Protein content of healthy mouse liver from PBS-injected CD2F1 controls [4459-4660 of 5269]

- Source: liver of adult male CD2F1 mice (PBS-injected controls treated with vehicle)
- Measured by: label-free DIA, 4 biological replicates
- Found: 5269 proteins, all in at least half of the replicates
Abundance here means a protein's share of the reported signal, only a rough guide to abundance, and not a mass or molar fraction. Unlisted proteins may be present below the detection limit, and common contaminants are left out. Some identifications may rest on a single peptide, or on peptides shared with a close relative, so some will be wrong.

Serum amyloid P-component (Apcs) [P12246]: 6.7 ppm; H(+)/Cl(-) exchange transporter 3 (Clcn3) [P51791]: 6.7 ppm; DnaJ homolog subfamily C member 5 (Dnajc5) [P60904]: 6.7 ppm; Keratin, type II cytoskeletal 7 (Krt7) [Q9DCV7]: 6.7 ppm; ATPase family gene 2 protein homolog A (Afg2a) [Q3UMC0]: 6.7 ppm; Integrin-linked kinase-associated serine/threonine phosphatase 2C (Ilkap) [Q8R0F6]: 6.7 ppm; Phosphorylated adapter RNA export protein (Phax) [Q9JJT9]: 6.7 ppm; Reticulophagy regulator 2 (Retreg2) [Q6NS82]: 6.7 ppm; Mast cell protease 9 (Mcpt9) [O35164]: 6.7 ppm; Tetratricopeptide repeat protein 7A (Ttc7a) [Q8BGB2]: 6.7 ppm.
EKC/KEOPS complex subunit GON7 (Gon7) [P0C8B4]: 6.7 ppm; Ribosome biogenesis regulatory protein homolog (Rrs1) [Q9CYH6]: 6.7 ppm; Lariat debranching enzyme (Dbr1) [Q923B1]: 6.6 ppm; Serine incorporator 3 (Serinc3) [Q9QZI9]: 6.6 ppm; RRP15-like protein (Rrp15) [Q9CYX7]: 6.6 ppm; 4'-phosphopantetheine phosphatase (Pank4) [Q80YV4]: 6.6 ppm; Ezrin (Ezr) [P26040]: 6.6 ppm; A-kinase anchor protein 13 (Akap13) [E9Q394]: 6.6 ppm; GPI-anchor transamidase component GPAA1 (Gpaa1) [Q9WTK3]: 6.6 ppm; Ammonium transporter Rh type A (Rhag) [Q9QUT0]: 6.6 ppm.
Amino acid transporter heavy chain SLC3A1 (Slc3a1) [Q91WV7]: 6.6 ppm; Homer protein homolog 2 (Homer2) [Q9QWW1]: 6.6 ppm, seen in 3 of 4; Cohesin subunit SA-2 (Stag2) [O35638]: 6.6 ppm; Glutaredoxin-like protein C5orf63 homolog (Q9CWB7): 6.6 ppm; LIM domain-containing protein 1 (Limd1) [Q9QXD8]: 6.6 ppm; Ig kappa chain V-V region MOPC 149 (P01636): 6.6 ppm, seen in 3 of 4; Probable ATP-dependent RNA helicase DDX27 (Ddx27) [Q921N6]: 6.6 ppm; BH3-interacting domain death agonist (Bid) [P70444]: 6.6 ppm; Uridine-cytidine kinase 1 (Uck1) [P52623]: 6.6 ppm; Periodic tryptophan protein 1 homolog (Pwp1) [Q99LL5]: 6.6 ppm.
Integrator complex subunit 6 (Ints6) [Q6PCM2]: 6.6 ppm, seen in 2 of 4; Cell division cycle protein 23 homolog (Cdc23) [Q8BGZ4]: 6.6 ppm; Biogenesis of lysosome-related organelles complex 1 subunit 5 (Bloc1s5) [Q8R015]: 6.5 ppm; Ubiquitin-like protein ATG12 (Atg12) [Q9CQY1]: 6.5 ppm; Large subunit GTPase 1 homolog (Lsg1) [Q3UM18]: 6.5 ppm; WD repeat and FYVE domain-containing protein 3 (Wdfy3) [Q6VNB8]: 6.5 ppm; Vesicle transport protein SFT2B (Sft2d2) [Q8VD57]: 6.5 ppm; Mannan-binding lectin serine protease 2 (Masp2) [Q91WP0]: 6.5 ppm; Telomerase RNA component interacting RNase (Trir) [Q9D735]: 6.5 ppm; Muscleblind-like protein 2 (Mbnl2) [Q8C181]: 6.5 ppm.
Carnosine N-methyltransferase (Carnmt1) [Q80UY1]: 6.5 ppm; Transcription elongation factor, mitochondrial (Tefm) [Q5SSK3]: 6.5 ppm; eIF5-mimic protein 1 (Bzw2) [Q91VK1]: 6.4 ppm; ATP-dependent RNA helicase DHX58 (Dhx58) [Q99J87]: 6.4 ppm; Nuclear transcription factor Y subunit gamma (Nfyc) [P70353]: 6.4 ppm; Type 1 phosphatidylinositol 4,5-bisphosphate 4-phosphatase (Pip4p1) [Q3TWL2]: 6.4 ppm; Peroxisome biogenesis factor 10 (Pex10) [B1AUE5]: 6.4 ppm; Ubiquitin-associated domain-containing protein 1 (Ubac1) [Q8VDI7]: 6.4 ppm; Integrin alpha-3 (Itga3) [Q62470]: 6.4 ppm; Neogenin (Neo1) [P97798]: 6.4 ppm, seen in 3 of 4.
Protein phosphatase 1 regulatory subunit 12C (Ppp1r12c) [Q3UMT1]: 6.4 ppm; Collagen alpha-6(VI) chain (Col6a6) [Q8C6K9]: 6.4 ppm; Androgen-dependent TFPI-regulating protein (Adtrp) [Q8C138]: 6.4 ppm; Tyrosine-protein phosphatase non-receptor type 23 (Ptpn23) [Q6PB44]: 6.4 ppm; E3 ubiquitin-protein ligase TRIM21 (Trim21) [Q62191]: 6.3 ppm; Ubiquitin conjugation factor E4 B (Ube4b) [Q9ES00]: 6.3 ppm; Alpha-amylase 1 (Amy1) [P00687]: 6.3 ppm; Elongin-A (Eloa) [Q8CB77]: 6.3 ppm; 2-aminoethanethiol dioxygenase (Ado) [Q6PDY2]: 6.3 ppm; ATP-binding cassette sub-family G member 8 (Abcg8) [Q9DBM0]: 6.3 ppm.
Vacuolar protein sorting-associated protein 8 homolog (Vps8) [Q0P5W1]: 6.3 ppm, seen in 3 of 4; cGMP-inhibited 3',5'-cyclic phosphodiesterase 3B (Pde3b) [Q61409]: 6.3 ppm; Reticulocalbin-3 (Rcn3) [Q8BH97]: 6.3 ppm; Serine/threonine-protein phosphatase 1 regulatory subunit 10 (Ppp1r10) [Q80W00]: 6.3 ppm; Probable RNA polymerase II nuclear localization protein SLC7A6OS (Slc7a6os) [Q7TPE5]: 6.3 ppm; Mitochondrial ribonuclease P catalytic subunit (Prorp) [Q8JZY4]: 6.3 ppm; tRNA endonuclease ANKZF1 (Ankzf1) [Q80UU1]: 6.3 ppm; Galectin-2 (Lgals2) [Q9CQW5]: 6.3 ppm, seen in 2 of 4; Ras-related protein Rab-4B (Rab4b) [Q91ZR1]: 6.3 ppm; ELMO domain-containing protein 2 (Elmod2) [Q8BGF6]: 6.2 ppm.
Erbin (Erbin) [Q80TH2]: 6.2 ppm; Vacuolar protein sorting-associated protein 52 homolog (Vps52) [Q8C754]: 6.2 ppm; DNA-directed RNA polymerase II subunit RPB9 (Polr2i) [P60898]: 6.2 ppm; Cell death regulator Aven (Aven) [Q9D9K3]: 6.2 ppm; NEDD8 ultimate buster 1 (Nub1) [P54729]: 6.2 ppm; DNA ligase 3 (Lig3) [P97386]: 6.2 ppm; Integrator complex subunit 7 (Ints7) [Q7TQK1]: 6.2 ppm; Torsin-2A (Tor2a) [Q8R1J9]: 6.2 ppm; Protein DENND6A (Dennd6a) [Q8BH65]: 6.2 ppm; Zinc fingers and homeoboxes protein 3 (Zhx3) [Q8C0Q2]: 6.1 ppm.
Neurotrimin (Ntm) [Q99PJ0]: 6.1 ppm, seen in 3 of 4; Pantothenate kinase 1 (Pank1) [Q8K4K6]: 6.1 ppm; Retinoblastoma-binding protein 5 (Rbbp5) [Q8BX09]: 6.1 ppm; Beta-1,4-galactosyltransferase 7 (B4galt7) [Q8R087]: 6.1 ppm; GRAM domain-containing protein 2B (Gramd2b) [Q6PEM6]: 6.1 ppm; WD repeat-containing protein 81 (Wdr81) [Q5ND34]: 6.1 ppm; Protein SAAL1 (Saal1) [Q9D2C2]: 6.1 ppm; Laminin subunit alpha-5 (Lama5) [Q61001]: 6.1 ppm; Immunoglobulin J chain (Jchain) [P01592]: 6.1 ppm; L-aminoadipate-semialdehyde dehydrogenase-phosphopantetheinyl transferase (Aasdhppt) [Q9CQF6]: 6 ppm.
Adenine nucleotide translocase lysine N-methyltransferase (Antkmt) [Q501J2]: 6 ppm; Insulin-like growth factor 1 (Igf1) [P05017]: 6 ppm, seen in 2 of 4; Rho-associated protein kinase 2 (Rock2) [P70336]: 6 ppm; Cytochrome c oxidase assembly protein COX16 homolog, mitochondrial (Cox16) [Q9CR63]: 5.9 ppm; Methylated-DNA--protein-cysteine methyltransferase (Mgmt) [P26187]: 5.9 ppm; Protein mono-ADP-ribosyltransferase PARP10 (Parp10) [Q8CIE4]: 5.9 ppm; CB1 cannabinoid receptor-interacting protein 1 (Cnrip1) [Q5M8N0]: 5.9 ppm; Target of rapamycin complex subunit LST8 (Mlst8) [Q9DCJ1]: 5.9 ppm; Serine/threonine-protein kinase VRK1 (Vrk1) [Q80X41]: 5.9 ppm; Inhibitor of nuclear factor kappa-B kinase subunit beta (Ikbkb) [O88351]: 5.9 ppm.
Inosine-5'-monophosphate dehydrogenase 1 (Impdh1) [P50096]: 5.9 ppm; Protein ABHD15 (Abhd15) [Q5F2F2]: 5.9 ppm; Soluble calcium-activated nucleotidase 1 (Cant1) [Q8VCF1]: 5.9 ppm; Fasciculation and elongation protein zeta-2 (Fez2) [Q6TYB5]: 5.9 ppm; Dual specificity protein phosphatase 23 (Dusp23) [Q6NT99]: 5.9 ppm; Ras-related protein Rab-8B (Rab8b) [P61028]: 5.8 ppm; Formin-binding protein 1 (Fnbp1) [Q80TY0]: 5.8 ppm; 7SK snRNA methylphosphate capping enzyme (Mepce) [Q8K3A9]: 5.8 ppm, seen in 3 of 4; Glycogen synthase kinase-3 beta (Gsk3b) [Q9WV60]: 5.8 ppm; Laminin subunit beta-1 (Lamb1) [P02469]: 5.8 ppm, seen in 3 of 4.
PRKC apoptosis WT1 regulator protein (Pawr) [Q925B0]: 5.8 ppm; Ecotropic viral integration site 5 protein (Evi5) [P97366]: 5.8 ppm; Thymosin beta-10 (Tmsb10) [Q6ZWY8]: 5.8 ppm, seen in 2 of 4; Nucleoporin p58/p45 (Nup58) [Q8R332]: 5.8 ppm; Signal peptide peptidase-like 2A (Sppl2a) [Q9JJF9]: 5.8 ppm; Podocalyxin (Podxl) [Q9R0M4]: 5.8 ppm; Disks large homolog 3 (Dlg3) [P70175]: 5.8 ppm; EGF-containing fibulin-like extracellular matrix protein 1 (Efemp1) [Q8BPB5]: 5.8 ppm, seen in 3 of 4; Ubiquinol-cytochrome c reductase complex assembly factor 5 (Uqcc5) [Q8C1Q6]: 5.7 ppm; Transmembrane and coiled-coil domains protein 1 (Tmcc1) [Q69ZZ6]: 5.7 ppm.
Vacuolar protein sorting-associated protein 53 homolog (Vps53) [Q8CCB4]: 5.7 ppm; Ribosomal protein S6 kinase alpha-3 (Rps6ka3) [P18654]: 5.7 ppm; C-reactive protein (Crp) [P14847]: 5.7 ppm; Catenin delta-2 (Ctnnd2/Pkp4) [O35927]: 5.7 ppm; Aly/REF export factor 2 (Alyref2) [Q9JJW6]: 5.7 ppm; Diacylglycerol lipase-beta (Daglb) [Q91WC9]: 5.7 ppm; T-cell activation inhibitor, mitochondrial (TCAIM) [Q66JZ4]: 5.7 ppm; ER membrane protein complex subunit 5 (Mmgt1) [Q8K273]: 5.7 ppm; Rab-3A-interacting protein (Rab3ip) [Q68EF0]: 5.7 ppm; Active regulator of SIRT1 (Rps19bp1) [Q8C6B9]: 5.7 ppm, seen in 2 of 4.
Sphingomyelin phosphodiesterase 4 (Smpd4) [Q6ZPR5]: 5.7 ppm; N-acylethanolamine-hydrolyzing acid amidase (Naaa) [Q9D7V9]: 5.7 ppm, seen in 3 of 4; Coiled-coil and C2 domain-containing protein 1A (Cc2d1a) [Q8K1A6]: 5.7 ppm, seen in 3 of 4; Pseudouridylate synthase 1 homolog (Pus1) [Q9WU56]: 5.7 ppm; PALM2-AKAP2 fusion protein (Pakap) [O54931]: 5.6 ppm; Serine/threonine-protein kinase VRK3 (Vrk3) [Q8K3G5]: 5.6 ppm; Bridge-like lipid transfer protein family member 3B (Bltp3b) [A2RSJ4]: 5.6 ppm; Ribosome quality control complex subunit TCF25 (Tcf25) [Q8R3L2]: 5.6 ppm; Tumor protein D53 (Tpd52l1) [O54818]: 5.6 ppm; Serine/threonine-protein kinase 3 (Stk3) [Q9JI10]: 5.6 ppm, seen in 3 of 4.
TFIIA-alpha and beta-like factor (Gtf2a1l) [Q8R4I4]: 5.6 ppm; Guanine nucleotide exchange factor subunit RIC1 (Ric1) [Q69ZJ7]: 5.6 ppm, seen in 3 of 4; Trafficking protein particle complex subunit 6B (Trappc6b) [Q9D289]: 5.6 ppm; Arginine-hydroxylase NDUFAF5, mitochondrial (Ndufaf5) [A2APY7]: 5.6 ppm; Conserved oligomeric Golgi complex subunit 7 (Cog7) [Q3UM29]: 5.6 ppm; Phospholipid scramblase 1 (Plscr1) [Q9JJ00]: 5.6 ppm, seen in 3 of 4; CCAAT/enhancer-binding protein zeta (Cebpz) [P53569]: 5.6 ppm; Proteasome assembly chaperone 4 (Psmg4) [P0C7N9]: 5.6 ppm; Endoplasmic reticulum mannosyl-oligosaccharide 1,2-alpha-mannosidase (Man1b1) [A2AJ15]: 5.5 ppm; Heparan sulfate 2-O-sulfotransferase 1 (Hs2st1) [Q8R3H7]: 5.5 ppm.
Calcium uptake protein 1, mitochondrial (Micu1) [Q8VCX5]: 5.5 ppm; Collectin-12 (Colec12) [Q8K4Q8]: 5.5 ppm; Vesicle-associated membrane protein 2 (Vamp2) [P63044]: 5.5 ppm; Protein piccolo (Pclo) [Q9QYX7]: 5.5 ppm, seen in 2 of 4; Probable ATP-dependent RNA helicase DDX56 (Ddx56) [Q9D0R4]: 5.5 ppm; Polymerase delta-interacting protein 3 (Poldip3) [Q8BG81]: 5.5 ppm; Solute carrier organic anion transporter family member 2A1 (Slco2a1) [Q9EPT5]: 5.5 ppm; Nicotinamide N-methyltransferase (Nnmt) [O55239]: 5.5 ppm, seen in 2 of 4; Calcitonin gene-related peptide 2 (Calcb) [Q99MP3]: 5.5 ppm; Wolframin (Wfs1) [P56695]: 5.5 ppm.
Uncharacterized protein C6orf47 homolog (D17h6s53e) [Q9Z1R4]: 5.5 ppm; Cleavage and polyadenylation specificity factor subunit 7 (Cpsf7) [Q8BTV2]: 5.5 ppm; Cyclin-dependent kinase 9 (Cdk9) [Q99J95]: 5.5 ppm; Inhibitor of Bruton tyrosine kinase (Ibtk) [Q6ZPR6]: 5.5 ppm; Sorting nexin-24 (Snx24) [Q9CRB0]: 5.5 ppm; Arf-GAP with coiled-coil, ANK repeat and PH domain-containing protein 2 (Acap2) [Q6ZQK5]: 5.4 ppm; Serine/threonine-protein kinase 16 (Stk16) [O88697]: 5.4 ppm; Aquaporin-11 (Aqp11) [Q8BHH1]: 5.4 ppm; F-box only protein 4 (Fbxo4) [Q8CHQ0]: 5.4 ppm; Band 4.1-like protein 4B (Epb41l4b) [Q9JMC8]: 5.4 ppm.
GA-binding protein alpha chain (Gabpa) [Q00422]: 5.4 ppm; Exocyst complex component 8 (Exoc8) [Q6PGF7]: 5.4 ppm; Conserved oligomeric Golgi complex subunit 3 (Cog3) [Q8CI04]: 5.4 ppm; Microfibril-associated glycoprotein 4 (Mfap4) [Q9D1H9]: 5.4 ppm; E3 ubiquitin-protein ligase RNF115 (Rnf115) [Q9D0C1]: 5.4 ppm, seen in 3 of 4; Golgi SNAP receptor complex member 1 (Gosr1) [O88630]: 5.4 ppm; RNA-binding protein 7 (Rbm7) [Q9CQT2]: 5.4 ppm, seen in 3 of 4; Threonine--tRNA ligase 2, cytoplasmic (Tars3) [Q8BLY2]: 5.4 ppm; Nucleoside diphosphate kinase 6 (Nme6) [O88425]: 5.4 ppm; Cysteine and glycine-rich protein 2 (Csrp2) [P97314]: 5.4 ppm.
General transcription and DNA repair factor IIH helicase/translocase subunit XPB (Ercc3) [P49135]: 5.4 ppm; Synaptojanin-1 (Synj1) [Q8CHC4]: 5.4 ppm, seen in 3 of 4; C1GALT1-specific chaperone 1 (C1galt1c1) [Q9JMG2]: 5.3 ppm, seen in 2 of 4; Protein YIPF6 (Yipf6) [Q8BR70]: 5.3 ppm; ARF GTPase-activating protein GIT2 (Git2) [Q9JLQ2]: 5.3 ppm; Swi5-dependent recombination DNA repair protein 1 homolog (Sfr1) [Q8BP27]: 5.3 ppm; Cytokine receptor-like factor 3 (Crlf3) [Q9Z2L7]: 5.3 ppm; Serine/threonine-protein phosphatase 6 regulatory subunit 2 (Ppp6r2) [Q8R3Q2]: 5.3 ppm; Protein-tyrosine sulfotransferase 2 (Tpst2) [O88856]: 5.3 ppm; Tetraspanin-7 (Tspan7) [Q62283]: 5.3 ppm.
Elongator complex protein 5 (Elp5) [Q99L85]: 5.3 ppm; Heat shock 70 kDa protein 12A (Hspa12a) [Q8K0U4]: 5.3 ppm; Inhibitor of nuclear factor kappa-B kinase subunit alpha (Chuk) [Q60680]: 5.3 ppm; Fanconi-associated nuclease 1 (Fan1) [Q69ZT1]: 5.3 ppm; Ubiquitin-related modifier 1 (Urm1) [Q9D2P4]: 5.3 ppm; NEDD8-conjugating enzyme UBE2F (Ube2f) [Q9CY34]: 5.3 ppm; Ubiquitin-protein ligase E3B (Ube3b) [Q9ES34]: 5.3 ppm, seen in 3 of 4; Disabled homolog 2-interacting protein (Dab2ip) [Q3UHC7]: 5.3 ppm; AP-4 complex subunit sigma-1 (Ap4s1) [Q9WVL1]: 5.3 ppm; Tyrosine-protein kinase JAK1 (Jak1) [P52332]: 5.3 ppm.
Zinc finger CCHC domain-containing protein 8 (Zcchc8) [Q9CYA6]: 5.3 ppm; MICOS complex subunit Mic25 (Chchd6) [Q91VN4]: 5.3 ppm.